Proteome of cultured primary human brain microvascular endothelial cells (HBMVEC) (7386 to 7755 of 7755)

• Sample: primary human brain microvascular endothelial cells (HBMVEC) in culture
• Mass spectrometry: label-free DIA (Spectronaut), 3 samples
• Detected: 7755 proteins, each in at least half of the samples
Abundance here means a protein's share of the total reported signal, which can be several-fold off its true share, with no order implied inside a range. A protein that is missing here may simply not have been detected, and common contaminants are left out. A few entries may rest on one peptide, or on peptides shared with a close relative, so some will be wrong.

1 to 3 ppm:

| Symbol | Accession | Protein name |
| --- | --- | --- |
| ABI3BP | Q7Z7G0 | Target of Nesh-SH3 |
| ACKR3 | P25106 | Atypical chemokine receptor 3 |
| AEBP1 | Q8IUX7 | Adipocyte enhancer-binding protein 1 |
| AFAP1L2 | Q8N4X5 | Actin filament-associated protein 1-like 2 |
| ALDH3B1 | P43353 | Aldehyde dehydrogenase family 3 member B1 |
| ALDH5A1 | P51649 | Succinate-semialdehyde dehydrogenase, mitochondrial |
| AMZ2 | Q86W34 | Archaemetzincin-2 |
| ANXA2R | Q3ZCQ2 | Annexin-2 receptor |
| AOX1 | Q06278 | Aldehyde oxidase |
| APCDD1 | Q8J025 | Protein APCDD1 |
| ARHGEF10L | Q9HCE6 | Rho guanine nucleotide exchange factor 10-like protein |
| ARSD | P51689 | Arylsulfatase D |
| BMP1 | P13497 | Bone morphogenetic protein 1 |
| BNC1 | Q01954 | Zinc finger protein basonuclin-1 |
| C15orf39 | Q6ZRI6 | Uncharacterized protein C15orf39 |
| C6orf132 | Q5T0Z8 | Uncharacterized protein C6orf132 |
| CADM4 | Q8NFZ8 | Cell adhesion molecule 4 |
| CDA | P32320 | Cytidine deaminase |
| CDK16 | Q00536 | Cyclin-dependent kinase 16 |
| CDKN2B | P42772 | Cyclin-dependent kinase 4 inhibitor B |
| CDT1 | Q9H211 | DNA replication factor Cdt1 |
| CEACAM1 | P13688 | Cell adhesion molecule CEACAM1 |
| CERS1 | P27544 | Ceramide synthase 1 |
| CGAS | Q8N884 | Cyclic GMP-AMP synthase |
| CGN | Q9P2M7 | Cingulin |
| CHST1 | O43916 | Carbohydrate sulfotransferase 1 |
| CHST7 | Q9NS84 | Carbohydrate sulfotransferase 7 |
| CKB | P12277 | Creatine kinase B-type |
| CLIC3 | O95833 | Chloride intracellular channel protein 3 |
| COL11A1 | P12107 | Collagen alpha-1(XI) chain |
| COQ10A/COQ10B | Q96MF6 | Coenzyme Q-binding protein COQ10 homolog A, mitochondrial |
| CPM | P14384 | Carboxypeptidase M |
| CPVL | Q9H3G5 | Probable serine carboxypeptidase CPVL |
| CRACR2B | Q8N4Y2 | EF-hand calcium-binding domain-containing protein 4A |
| CRYAB | P02511 | Alpha-crystallin B chain |
| CSGALNACT1 | Q8TDX6 | Chondroitin sulfate N-acetylgalactosaminyltransferase 1 |
| CTH | P32929 | Cystathionine gamma-lyase |
| CYP1B1 | Q16678 | Cytochrome P450 1B1 |
| CYTH3 | O43739 | Cytohesin-3 |
| DACH1 | Q9UI36 | Dachshund homolog 1 |
| DCLK2 | Q8N568 | Serine/threonine-protein kinase DCLK2 |
| DEPTOR | Q8TB45 | DEP domain-containing mTOR-interacting protein |
| DIO3 | P55073 | Thyroxine 5-deiodinase |
| DOP1A | Q5JWR5 | Protein DOP1A |
| DPYD | Q12882 | Dihydropyrimidine dehydrogenase [NADP(+)] |
| DXO | O77932 | Decapping and exoribonuclease protein |
| ELF2 | Q15723 | ETS-related transcription factor Elf-2 |
| EPSTI1 | Q96J88 | Epithelial-stromal interaction protein 1 |
| ERRFI1 | Q9UJM3 | ERBB receptor feedback inhibitor 1 |
| ESPL1 | Q14674 | Separin |
| EXOC3L2 | Q2M3D2 | Exocyst complex component 3-like protein 2 |
| FAAP100 | Q0VG06 | Fanconi anemia core complex-associated protein 100 |
| FAM193B | Q96PV7 | Protein FAM193B |
| FAM50B | Q9Y247 | Protein FAM50B |
| FBLN1 | P23142 | Fibulin-1 |
| FBXO10 | Q9UK96 | F-box only protein 10 |
| FBXO21 | O94952 | F-box only protein 21 |
| FEM1B | Q9UK73 | Protein fem-1 homolog B |
| FGD6 | Q6ZV73 | FYVE, RhoGEF and PH domain-containing protein 6 |
| FOXF1 | Q12946 | Forkhead box protein F1 |
| FRMD3 | A2A2Y4 | FERM domain-containing protein 3 |
| GALNT18 | Q6P9A2 | Polypeptide N-acetylgalactosaminyltransferase 18 |
| GLI3 | P10071 | Transcriptional activator GLI3 |
| GPRIN3 | Q6ZVF9 | G protein-regulated inducer of neurite outgrowth 3 |
| GRAMD4 | Q6IC98 | GRAM domain-containing protein 4 |
| GREM1 | O60565 | Gremlin-1 |
| GZF1 | Q9H116 | GDNF-inducible zinc finger protein 1 |
| HACD1 | B0YJ81 | Very-long-chain (3R)-3-hydroxyacyl-CoA dehydratase 1 |
| HACE1 | Q8IYU2 | E3 ubiquitin-protein ligase HACE1 |
| HAPLN1 | P10915 | Hyaluronan and proteoglycan link protein 1 |
| HS6ST1 | O60243 | Heparan-sulfate 6-O-sulfotransferase 1 |
| IDS | P22304 | Iduronate 2-sulfatase |
| IFIT2 | P09913 | Interferon-induced protein with tetratricopeptide repeats 2 |
| IGF2 | P01344 | Insulin-like growth factor 2 |
| IGFBP3 | P17936 | Insulin-like growth factor-binding protein 3 |
| IL4I1 | Q96RQ9 | L-amino-acid oxidase |
| INAFM2 | P0DMQ5 | Putative transmembrane protein INAFM2 |
| INO80B | Q9C086 | INO80 complex subunit B |
| IRS1 | P35568 | Insulin receptor substrate 1 |
| ITGA8 | P53708 | Integrin alpha-8 |
| JAM2 | P57087 | Junctional adhesion molecule B |
| KLHDC8B | Q8IXV7 | Kelch domain-containing protein 8B |
| LBH | Q53QV2 | Protein LBH |
| LCP2 | Q13094 | Lymphocyte cytosolic protein 2 |
| LGALS3BP | Q08380 | Galectin-3-binding protein |
| LHPP | Q9H008 | Phospholysine phosphohistidine inorganic pyrophosphate phosphatase |
| LIN28B | Q6ZN17 | Protein lin-28 homolog B |
| LPL | P06858 | Lipoprotein lipase |
| LRRC8B | Q6P9F7 | Volume-regulated anion channel subunit LRRC8B |
| LRRC8E | Q6NSJ5 | Volume-regulated anion channel subunit LRRC8E |
| LSAMP | Q13449 | Limbic system-associated membrane protein |
| LSR | Q86X29 | Lipolysis-stimulated lipoprotein receptor |
| LZTS2 | Q9BRK4 | Leucine zipper putative tumor suppressor 2 |
| MAFB | Q9Y5Q3 | Transcription factor MafB |
| MAN2B2 | Q9Y2E5 | Epididymis-specific alpha-mannosidase |
| MARK1 | Q9P0L2 | Serine/threonine-protein kinase MARK1 |
| MELTF | P08582 | Melanotransferrin |
| MFSD6 | Q6ZSS7 | Major facilitator superfamily domain-containing protein 6 |
| MFSD9 | Q8NBP5 | Major facilitator superfamily domain-containing protein 9 |
| MKNK2 | Q9HBH9 | MAP kinase-interacting serine/threonine-protein kinase 2 |
| MLPH | Q9BV36 | Melanophilin |
| MMACHC | Q9Y4U1 | Cyanocobalamin reductase / alkylcobalamin dealkylase |
| MSMP | Q1L6U9 | Prostate-associated microseminoprotein |
| MT-ND1 | P03886 | NADH-ubiquinone oxidoreductase chain 1 |
| MUS81 | Q96NY9 | Structure-specific endonuclease subunit MUS81 |
| MX2 | P20592 | Interferon-induced GTP-binding protein Mx2 |
| MYO19 | Q96H55 | Unconventional myosin-XIX |
| NADK | O95544 | NAD kinase |
| NCOA2 | Q15596 | Nuclear receptor coactivator 2 |
| NDN | Q99608 | Necdin |
| NMES1 | Q9C002 | Normal mucosa of esophagus-specific gene 1 protein |
| NPL | Q9BXD5 | N-acetylneuraminate lyase |
| NPR3 | P17342 | Atrial natriuretic peptide receptor 3 |
| NTNG1 | Q9Y2I2 | Netrin-G1 |
| ORC1 | Q13415 | Origin recognition complex subunit 1 |
| OSMR | Q99650 | Oncostatin-M-specific receptor subunit beta |
| PASK | Q96RG2 | PAS domain-containing serine/threonine-protein kinase |
| PDE5A | O76074 | cGMP-specific 3',5'-cyclic phosphodiesterase |
| PDGFRB | P09619 | Platelet-derived growth factor receptor beta |
| PER1 | O15534 | Period circadian protein homolog 1 |
| PIEZO2 | Q9H5I5 | Piezo-type mechanosensitive ion channel component 2 |
| PIMREG | Q9BSJ6 | Protein PIMREG |
| PKIB | Q9C010 | cAMP-dependent protein kinase inhibitor beta |
| PLEKHA7 | Q6IQ23 | Pleckstrin homology domain-containing family A member 7 |
| PLXNA1 | Q9UIW2 | Plexin-A1 |
| POC1A | Q8NBT0 | POC1 centriolar protein homolog A |
| PPFIA2 | O75334 | Liprin-alpha-2 |
| PRKG1 | Q13976 | cGMP-dependent protein kinase 1 |
| PRR14L | Q5THK1 | Protein PRR14L |
| PTPRS | Q13332 | Receptor-type tyrosine-protein phosphatase S |
| RAB40C | Q96S21 | Ras-related protein Rab-40C |
| RAPGEF5 | Q92565 | Rap guanine nucleotide exchange factor 5 |
| RBP1 | P09455 | Retinol-binding protein 1 |
| RCSD1 | Q6JBY9 | CapZ-interacting protein |
| RFXANK | O14593 | DNA-binding protein RFXANK |
| RNF5 | Q99942 | E3 ubiquitin-protein ligase RNF5 |
| S100A4 | P26447 | Protein S100-A4 |
| SAP30L | Q9HAJ7 | Histone deacetylase complex subunit SAP30L |
| SARM1 | Q6SZW1 | NAD(+) hydrolase SARM1 |
| SASS6 | Q6UVJ0 | Spindle assembly abnormal protein 6 homolog |
| SCAI | Q8N9R8 | Protein SCAI |
| SENP6 | Q9GZR1 | Sentrin-specific protease 6 |
| SEPTIN5 | Q99719 | Septin-5 |
| SETD5 | Q9C0A6 | Histone-lysine N-methyltransferase SETD5 |
| SFN | P31947 | 14-3-3 protein sigma |
| SFR1 | Q86XK3 | Swi5-dependent recombination DNA repair protein 1 homolog |
| SGO2 | Q562F6 | Shugoshin 2 |
| SLC22A23 | A1A5C7 | Solute carrier family 22 member 23 |
| SLC25A21 | Q9BQT8 | Mitochondrial 2-oxodicarboxylate carrier |
| SLC25A44 | Q96H78 | Solute carrier family 25 member 44 |
| SLCO2A1 | Q92959 | Solute carrier organic anion transporter family member 2A1 |
| SMOC1 | Q9H4F8 | SPARC-related modular calcium-binding protein 1 |
| SNAPC3 | Q92966 | snRNA-activating protein complex subunit 3 |
| SNCAIP | Q9Y6H5 | Synphilin-1 |
| SNX24 | Q9Y343 | Sorting nexin-24 |
| SNX30 | Q5VWJ9 | Sorting nexin-30 |
| SPIN4 | Q56A73 | Spindlin-4 |
| SPRY2 | O43597 | Protein sprouty homolog 2 |
| SSTR1 | P30872 | Somatostatin receptor type 1 |
| STC1 | P52823 | Stanniocalcin-1 |
| STC2 | O76061 | Stanniocalcin-2 |
| STIL | Q15468 | SCL-interrupting locus protein |
| STK17B | O94768 | Serine/threonine-protein kinase 17B |
| TATDN3 | Q17R31 | Deoxyribonuclease TATDN3 |
| TCHP | Q9BT92 | Trichoplein keratin filament-binding protein |
| TERT | O14746 | Telomerase reverse transcriptase |
| TGFBR3 | Q03167 | Transforming growth factor beta receptor type 3 |
| THEM4 | Q5T1C6 | Acyl-coenzyme A thioesterase THEM4 |
| THY1 | P04216 | Thy-1 membrane glycoprotein |
| TIAM1 | Q13009 | Rho guanine nucleotide exchange factor TIAM1 |
| TPPP3 | Q9BW30 | Tubulin polymerization-promoting protein family member 3 |
| TRIM14 | Q14142 | Tripartite motif-containing protein 14 |
| TRIM37 | O94972 | E3 ubiquitin-protein ligase TRIM37 |
| TRIML2 | Q8N7C3 | Probable E3 ubiquitin-protein ligase TRIML2 |
| TRPS1 | Q9UHF7 | Zinc finger transcription factor Trps1 |
| TSPAN31 | Q12999 | Tetraspanin-31 |
| TSPAN7 | P41732 | Tetraspanin-7 |
| TSPYL2 | Q9H2G4 | Testis-specific Y-encoded-like protein 2 |
| UPF3A | Q9H1J1 | Regulator of nonsense transcripts 3A |
| USHBP1 | Q8N6Y0 | Harmonin-binding protein USHBP1 |
| USP6NL | Q92738 | USP6 N-terminal-like protein |
| VASH1 | Q7L8A9 | Tubulinyl-Tyr carboxypeptidase 1 |
| WDR59 | Q6PJI9 | GATOR2 complex protein WDR59 |
| WDR81 | Q562E7 | WD repeat-containing protein 81 |
| WWOX | Q9NZC7 | WW domain-containing oxidoreductase |
| XPR1 | Q9UBH6 | Solute carrier family 53 member 1 |
| ZBTB17 | Q13105 | Zinc finger and BTB domain-containing protein 17 |
| ZNF146 | Q15072 | Zinc finger protein OZF |

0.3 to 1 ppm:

| Gene | Accession | Protein name |
| --- | --- | --- |
| ADAM5 | Q6NVV9 | Putative disintegrin and metalloproteinase domain-containing protein 5 |
| ADCY7 | P51828 | Adenylate cyclase type 7 |
| ADCY9 | O60503 | Adenylate cyclase type 9 |
| AIF1L | Q9BQI0 | Allograft inflammatory factor 1-like |
| AIRIM | Q9NX04 | AFG2-interacting ribosome maturation factor |
| ANKRD13D | Q6ZTN6 | Ankyrin repeat domain-containing protein 13D |
| ARHGAP25 | P42331 | Rho GTPase-activating protein 25 |
| ATAD2B | Q9ULI0 | ATPase family AAA domain-containing protein 2B |
| BACE1 | P56817 | Beta-secretase 1 |
| BAIAP2L1 | Q9UHR4 | BAR/IMD domain-containing adapter protein 2-like 1 |
| BCL6B | Q8N143 | B-cell CLL/lymphoma 6 member B protein |
| BEX4 | Q9NWD9 | Protein BEX4 |
| C1orf115 | Q9H7X2 | Required for drug-induced death protein 1 |
| CAMTA2 | O94983 | Calmodulin-binding transcription activator 2 |
| CCDC85A | Q96PX6 | Coiled-coil domain-containing protein 85A |
| CD200 | P41217 | OX-2 membrane glycoprotein |
| CDH7 | Q9ULB5 | Cadherin-7 |
| CDK19 | Q9BWU1 | Cyclin-dependent kinase 19 |
| CEBPB | P17676 | CCAAT/enhancer-binding protein beta |
| CENPA | P49450 | Histone H3-like centromeric protein A |
| CENPO | Q9BU64 | Centromere protein O |
| CENPQ | Q7L2Z9 | Centromere protein Q |
| CEP20 | Q96NB1 | Centrosomal protein 20 |
| CFLAR | O15519 | CASP8 and FADD-like apoptosis regulator |
| CIR1 | Q86X95 | Corepressor interacting with RBPJ 1 |
| CLYBL | Q8N0X4 | Citramalyl-CoA lyase, mitochondrial |
| COL1A1 | P02452 | Collagen alpha-1(I) chain |
| CPS1 | P31327 | Carbamoyl-phosphate synthase [ammonia], mitochondrial |
| CRYM | Q14894 | Ketimine reductase mu-crystallin |
| CTTNBP2 | Q8WZ74 | Cortactin-binding protein 2 |
| DEPP1 | Q9NTK1 | Protein DEPP1 |
| DFFB | O76075 | DNA fragmentation factor subunit beta |
| DISC1 | Q9NRI5 | Disrupted in schizophrenia 1 protein |
| DNER | Q8NFT8 | Delta and Notch-like epidermal growth factor-related receptor |
| DTNB | O60941 | Dystrobrevin beta |
| EDNRB | P24530 | Endothelin receptor type B |
| ELOVL6 | Q9H5J4 | Very long chain fatty acid elongase 6 |
| EPC1 | Q9H2F5 | Enhancer of polycomb homolog 1 |
| ERO1B | Q86YB8 | ERO1-like protein beta |
| ETV3 | P41162 | ETS translocation variant 3 |
| EZH2 | Q15910 | Histone-lysine N-methyltransferase EZH2 |
| FABP3 | P05413 | Fatty acid-binding protein, heart |
| FAM162B | Q5T6X4 | Protein FAM162B |
| FAM169A | Q9Y6X4 | Soluble lamin-associated protein of 75 kDa |
| FAM241B | Q96D05 | Protein FAM241B |
| FANCE | Q9HB96 | Fanconi anemia group E protein |
| FASTK | Q14296 | Fas-activated serine/threonine kinase |
| FBXL17 | Q9UF56 | F-box/LRR-repeat protein 17 |
| FBXL7 | Q9UJT9 | F-box/LRR-repeat protein 7 |
| FBXO5 | Q9UKT4 | F-box only protein 5 |
| FERMT1 | Q9BQL6 | Fermitin family homolog 1 |
| FHIT | P49789 | Bis(5'-adenosyl)-triphosphatase |
| FIZ1 | Q96SL8 | Flt3-interacting zinc finger protein 1 |
| FOXN3 | O00409 | Forkhead box protein N3 |
| GALNT14 | Q96FL9 | Polypeptide N-acetylgalactosaminyltransferase 14 |
| GAS2L1 | Q99501 | GAS2-like protein 1 |
| GJA5 | P36382 | Gap junction alpha-5 protein |
| GLRX2 | Q9NS18 | Glutaredoxin-2, mitochondrial |
| GNA14 | O95837 | Guanine nucleotide-binding protein subunit alpha-14 |
| GORAB | Q5T7V8 | RAB6-interacting golgin |
| GRAMD1B | Q3KR37 | Protein Aster-B |
| GRAMD2B | Q96HH9 | GRAM domain-containing protein 2B |
| HLX | Q14774 | H2.0-like homeobox protein |
| HOXB6 | P17509 | Homeobox protein Hox-B6 |
| HOXB9 | P17482 | Homeobox protein Hox-B9 |
| HTRA3 | P83110 | Serine protease HTRA3 |
| IFT70A/IFT70B | Q86WT1 | Intraflagellar transport protein 70A |
| IFT88 | Q13099 | Intraflagellar transport protein 88 homolog |
| INKA1 | Q96EL1 | PAK4-inhibitor INKA1 |
| IQCC | Q4KMZ1 | IQ domain-containing protein C |
| ITGA10 | O75578 | Integrin alpha-10 |
| ITGB3BP | Q13352 | Centromere protein R |
| JRK | O75564 | Jerky protein homolog |
| KCTD8 | Q6ZWB6 | BTB/POZ domain-containing protein KCTD8 |
| KIZ | Q2M2Z5 | Centrosomal protein kizuna |
| KLHL14 | Q9P2G3 | Kelch-like protein 14 |
| KMT2B | Q9UMN6 | Histone-lysine N-methyltransferase 2B |
| LAMP3 | Q9UQV4 | Lysosome-associated membrane glycoprotein 3 |
| LCORL | Q8N3X6 | Ligand-dependent nuclear receptor corepressor-like protein |
| LCP1 | P13796 | Plastin-2 |
| LEF1 | Q9UJU2 | Lymphoid enhancer-binding factor 1 |
| LMO2 | P25791 | Rhombotin-2 |
| LPAR1 | Q92633 | Lysophosphatidic acid receptor 1 |
| LRR1 | Q96L50 | Leucine-rich repeat protein 1 |
| MAPKAPK5 | Q8IW41 | MAP kinase-activated protein kinase 5 |
| MINDY4 | Q4G0A6 | Probable ubiquitin carboxyl-terminal hydrolase MINDY-4 |
| MMD | Q15546 | Monocyte to macrophage differentiation factor |
| MT1E | P04732 | Metallothionein-1E |
| MTG2 | Q9H4K7 | Mitochondrial ribosome-associated GTPase 2 |
| MTMR3 | Q13615 | Phosphatidylinositol-3,5-bisphosphate 3-phosphatase MTMR3 |
| MTRF1L | Q9UGC7 | Peptide chain release factor 1-like, mitochondrial |
| MYO7B | Q6PIF6 | Unconventional myosin-VIIb |
| N4BP2 | Q86UW6 | NEDD4-binding protein 2 |
| NEDD9 | Q14511 | Enhancer of filamentation 1 |
| NEK1 | Q96PY6 | Serine/threonine-protein kinase Nek1 |
| NEK4 | P51957 | Serine/threonine-protein kinase Nek4 |
| NGFR | P08138 | Tumor necrosis factor receptor superfamily member 16 |
| NRIP1 | P48552 | Nuclear receptor-interacting protein 1 |
| NTHL1 | P78549 | Endonuclease III-like protein 1 |
| NTS | P30990 | Neurotensin/neuromedin N |
| NUDT12 | Q9BQG2 | NAD-capped RNA hydrolase NUDT12 |
| PDE4B | Q07343 | 3',5'-cyclic-AMP phosphodiesterase 4B |
| PDZD2 | O15018 | PDZ domain-containing protein 2 |
| PIK3R3 | Q92569 | Phosphatidylinositol 3-kinase regulatory subunit gamma |
| PLEKHG3 | A1L390 | Pleckstrin homology domain-containing family G member 3 |
| PNKD | Q8N490 | Probable thioesterase PNKD |
| PPM1L | Q5SGD2 | Protein phosphatase 1L |
| PRDM2 | Q13029 | PR domain zinc finger protein 2 |
| PRMT2 | P55345 | Protein arginine N-methyltransferase 2 |
| PRMT6 | Q96LA8 | Protein arginine N-methyltransferase 6 |
| PRRX1 | P54821 | Paired mesoderm homeobox protein 1 |
| PTP4A3 | O75365 | Protein tyrosine phosphatase type IVA 3 |
| RASGRP3 | Q8IV61 | Ras guanyl-releasing protein 3 |
| RBM47 | A0AV96 | RNA-binding protein 47 |
| RCBTB1 | Q8NDN9 | RCC1 and BTB domain-containing protein 1 |
| RILP | Q96NA2 | Rab-interacting lysosomal protein |
| RMDN2 | Q96LZ7 | Regulator of microtubule dynamics protein 2 |
| RNF168 | Q8IYW5 | E3 ubiquitin-protein ligase RNF168 |
| RTTN | Q86VV8 | Rotatin |
| SCML2 | Q9UQR0 | Sex comb on midleg-like protein 2 |
| SEMA3D | O95025 | Semaphorin-3D |
| SEMA7A | O75326 | Semaphorin-7A |
| SENP8 | Q96LD8 | Sentrin-specific protease 8 |
| SINHCAF | Q9NP50 | SIN3-HDAC complex-associated factor |
| SLC25A36 | Q96CQ1 | Solute carrier family 25 member 36 |
| SLC38A5 | Q8WUX1 | Sodium-coupled neutral amino acid transporter 5 |
| SLC39A9 | Q9NUM3 | Zinc transporter ZIP9 |
| SLC46A3 | Q7Z3Q1 | Lysosomal proton-coupled steroid conjugate and bile acid symporter SLC46A3 |
| SLF2 | Q8IX21 | SMC5-SMC6 complex localization factor protein 2 |
| SMTNL1 | A8MU46 | Smoothelin-like protein 1 |
| SNN | O75324 | Stannin |
| SNX21 | Q969T3 | Sorting nexin-21 |
| SNX25 | Q9H3E2 | Sorting nexin-25 |
| SS18 | Q15532 | Protein SSXT |
| STAP2 | Q9UGK3 | Signal-transducing adaptor protein 2 |
| STARD5 | Q9NSY2 | StAR-related lipid transfer protein 5 |
| STK16 | O75716 | Serine/threonine-protein kinase 16 |
| STXBP6 | Q8NFX7 | Syntaxin-binding protein 6 |
| TACR1 | P25103 | Substance-P receptor |
| TBC1D25 | Q3MII6 | TBC1 domain family member 25 |
| TEAD1/TEAD3 | P28347 | Transcriptional enhancer factor TEF-1 |
| TMEM100 | Q9NV29 | Transmembrane protein 100 |
| TMEM26 | Q6ZUK4 | Transmembrane protein 26 |
| TNNT3 | P45378 | Troponin T, fast skeletal muscle |
| TRIM71 | Q2Q1W2 | E3 ubiquitin-protein ligase TRIM71 |
| TRO | Q12816 | Trophinin |
| TSPAN11 | A1L157 | Tetraspanin-11 |
| TSPAN18 | Q96SJ8 | Tetraspanin-18 |
| TSPAN2 | O60636 | Tetraspanin-2 |
| TTC9 | Q92623 | Tetratricopeptide repeat protein 9A |
| TUFT1 | Q9NNX1 | Tuftelin |
| TYW1B/TYW1 | Q6NUM6 | S-adenosyl-L-methionine-dependent tRNA 4-demethylwyosine synthase TYW1B |
| UNC119 | Q13432 | Protein unc-119 homolog A |
| UNC5B | Q8IZJ1 | Netrin receptor UNC5B |
| USP42 | Q9H9J4 | Ubiquitin carboxyl-terminal hydrolase 42 |
| USP46 | P62068 | Ubiquitin carboxyl-terminal hydrolase 46 |
| WDSUB1 | Q8N9V3 | WD repeat, SAM and U-box domain-containing protein 1 |
| YIPF1 | Q9Y548 | Protein YIPF1 |
| ZBTB34 | Q8NCN2 | Zinc finger and BTB domain-containing protein 34 |
| ZNF131 | P52739 | Zinc finger protein 131 |
| ZNF219 | Q9P2Y4 | Zinc finger protein 219 |
| ZNF234/ZNF226 | Q14588 | Zinc finger protein 234 |
| ZNF276 | Q8N554 | Zinc finger protein 276 |
| ZNF516 | Q92618 | Zinc finger protein 516 |
| ZNF532 | Q9HCE3 | Zinc finger protein 532 |
| ZNF574 | Q6ZN55 | Zinc finger protein 574 |
| ZNF597 | Q96LX8 | Zinc finger protein 597 |
| ZNF691 | Q5VV52 | Zinc finger protein 691 |
| ZNF697 | Q5TEC3 | Zinc finger protein 697 |
| ZNF703 | Q9H7S9 | Zinc finger protein 703 |
| ZNF770 | Q6IQ21 | Zinc finger protein 770 |
| ZNF776 | Q68DI1 | Zinc finger protein 776 |

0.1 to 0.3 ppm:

| Gene | Accession | Protein name |
| --- | --- | --- |
| ASH1L | Q9NR48 | Histone-lysine N-methyltransferase ASH1L |
| CEP57 | Q86XR8 | Centrosomal protein of 57 kDa |
| KIF3C | O14782 | Kinesin-like protein KIF3C |
| MYSM1 | Q5VVJ2 | Deubiquitinase MYSM1 |
| SANBR | Q6NSI8 | SANT and BTB domain regulator of class switch recombination |
| SH3RF3 | Q8TEJ3 | E3 ubiquitin-protein ligase SH3RF3 |
| SLX4IP | Q5VYV7 | Protein SLX4IP |
| TMEM131L | A2VDJ0 | Transmembrane protein 131-like |
| ZC3H6 | P61129 | Zinc finger CCCH domain-containing protein 6 |
| ZNF462 | Q96JM2 | Zinc finger protein 462 |